iscR – HTH-type transcriptional regulator IscR in Escherichia coli

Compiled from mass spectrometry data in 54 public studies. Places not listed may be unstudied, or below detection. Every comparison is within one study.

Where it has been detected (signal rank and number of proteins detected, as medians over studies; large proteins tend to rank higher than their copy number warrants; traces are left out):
  cultured cells (Escherichia coli with Escherichia virus T7) — rank 320 of 2700 (1 study)
  cultured cells — rank 630 of 1700 (39 studies, middle half 430 to 920)
  cultured cells (Escherichia coli with Escherichia phage hildybeyeler) — rank 740 of 2400 (1 study)
  biofilm — rank 890 of 2100 (2 studies, 790 to 990)
  SNU-C5 cells (Homo sapiens with Escherichia coli) — rank 6300 of 9100 (1 study)

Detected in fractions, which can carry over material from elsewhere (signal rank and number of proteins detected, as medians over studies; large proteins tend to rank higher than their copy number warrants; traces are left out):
  cultured cells, insoluble fraction — rank 290 of 1600 (2 studies, 180 to 400)

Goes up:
  Escherichia coli K-12 MG1655 cells | L31 deletion vs wild type | 2.1x (n=3)
  Escherichia coli W3110 Δrha cells carrying a rhamnose-inducible expression vector, grown in LB | periplasmic hGH production (DsbA signal peptide) vs empty vector | quantified only in DsbA-hGH (n=3)
  Escherichia coli W3110 Δrha cells carrying a rhamnose-inducible expression vector, grown in LB | periplasmic hGH production (OmpA signal peptide) vs empty vector | quantified only in OmpA-hGH (n=3)
  Escherichia coli clinical strain B36 cells | human serum vs RPMI medium, 2 h | 2.2x (n=6)
  uropathogenic Escherichia coli CFT073 cells grown in MOPS glucose minimal medium | aerobic vs anaerobic growth, wild type | 12x (n=3)
  Escherichia coli K-12 MG1655 cells grown in MOPS glucose minimal medium | fur deletion vs wild type, aerobic growth | 1.9x (n=3)
  Escherichia coli K-12 MG1655 cells grown in MOPS glucose minimal medium | aerobic vs anaerobic growth, wild type | 4.1x (n=3)
  Escherichia coli K-12 cells growing in LB | 90 min outgrowth vs stationary phase (0 min) | 5.9x (n=2)
  Escherichia coli K-12 MG1655 cells grown in Gutnick minimal medium and nitrogen-starved for 24 h | sdsR deletion vs wild type | 1.5x (n=3)
  Escherichia coli K-12 MG1655 cells grown in Gutnick minimal medium and nitrogen-starved for 24 h | hfq deletion vs wild type | 1.3x (n=3)
  Escherichia coli BW25113 cells grown anaerobically in LB with nitrate | 2,2'-dipyridyl (iron chelation) vs no chelator, in tusA deletion | 3.6x (n=3)
  formatotrophic engineered Escherichia coli strains carrying a mevalonate pathway plasmid, grown on formate and glucose | K4M-derived strains (cnFDH) vs K4e parent (psFDH), during mevalonate production | 2.4x (n=4)
  engineered formatotrophic Escherichia coli K4 strains carrying the mevalonate pathway plasmid | K4M* strain vs K4e parental strain, during mevalonate production | 2.1x (n=4)
  engineered formatotrophic Escherichia coli K4 strains carrying the mevalonate pathway plasmid | evolved K4Me1 vs K4e parental strain, during mevalonate production | 2.5x (n=4)
  engineered formatotrophic Escherichia coli K4 strains carrying the mevalonate pathway plasmid | evolved K4Me2 vs K4e parental strain, during mevalonate production | 2.6x (n=4)
  soluble fraction of E. coli delta metC cells grown in minimal medium to stationary phase | Resc4 expression vs natural metC expression | 2.6x (n=3)
  human SNU-C5 colorectal cancer cells | EPEC-1 infection (2 h) vs uninfected | 6.5x (n=2)
  human SNU-C5 colorectal cancer cells | EPEC-2 infection (2 h) vs uninfected | 5.8x (n=2)
  human SNU-C5 colorectal cancer cells | EPEC-1 TirAA infection (2 h) vs uninfected | 7.7x (n=2)

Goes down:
  Escherichia coli K-12 DH5α cells grown in M9LB medium | exponential phase vs lag phase | 1.7x (n=3)
  Escherichia coli K-12 DH5α cells grown in M9LB medium | early stationary phase vs exponential phase | 3.3x (n=3)
  Escherichia coli K-12 cultures | reduced CM-AMP1 (sub-lethal) vs untreated | 2.4x (n=5)
  Escherichia coli ATCC 25922 grown to early stationary phase in Mueller-Hinton broth | nitroxoline-resistant mutant M1 vs wild type | 2x (n=4)
  Escherichia coli ATCC 25922 grown to early stationary phase in Mueller-Hinton broth | nitroxoline-resistant mutant M7 vs wild type | 2x (n=4)
  Escherichia coli BW25113 cells grown anaerobically in LB with nitrate | tusA deletion vs wild type | 1.8x (n=3)
  Escherichia coli BW25113 cells grown anaerobically in LB with nitrate | mnmA deletion vs wild type | 1.8x (n=3)
  Escherichia coli ATCC 25922 cells grown in LB to early stationary phase | corramycin (0.125x MIC) vs DMSO | 2.2x (n=4)
  Escherichia coli BLR(DE3) cells grown in Luria Bertani broth | stationary phase (22 h) vs exponential phase (3 h) | 5.1x (n=5)
  engineered E. coli strain MX203 cultures | 0.5 mM IPTG vs no IPTG, phaB plasmid | 2.6x (n=3)

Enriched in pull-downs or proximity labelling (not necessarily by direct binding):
  TALON pull-downs of membrane extracts from Escherichia coli BL21 cells overexpressing SecYEG | His-tagged SecYEG pull-down vs untagged SecYEG control, without cross-linking | 3.3x (n=4)
  photoaffinity probe streptavidin pull-downs from Escherichia coli K-12 lysate | phosphohistidine analog probe pull-down vs methyl control probe pull-down | quantified only in pHis analog probe (n=3)